# JEQ12_014575 (Prolow-density lipoprotein receptor-related protein 1) in Ovis aries

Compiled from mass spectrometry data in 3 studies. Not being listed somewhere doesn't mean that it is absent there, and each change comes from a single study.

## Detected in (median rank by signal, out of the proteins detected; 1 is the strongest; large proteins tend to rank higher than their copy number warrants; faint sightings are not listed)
- lymphatic muscle cells: rank 89 of 770 (1 study)
- liver: rank 480 of 4800 (1 study)

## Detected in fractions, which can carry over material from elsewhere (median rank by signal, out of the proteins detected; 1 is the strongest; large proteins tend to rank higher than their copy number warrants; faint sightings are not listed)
- amniotic epithelial cells, culture medium: rank 240 of 2400 (1 study)
- amniotic epithelial cells, microvesicle-depleted culture medium: rank 420 of 2100 (1 study)